Uncharacterized protein (MYO1D), Cavia porcellus [A0A286XT54]

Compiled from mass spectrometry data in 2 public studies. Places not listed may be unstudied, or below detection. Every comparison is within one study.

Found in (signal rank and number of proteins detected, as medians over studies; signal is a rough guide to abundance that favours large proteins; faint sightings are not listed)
  sclera — no. 75 of 6100 (1 study)
  choroid — no. 350 of 6700 (1 study)
  cochlea — no. 690 of 1300 (1 study)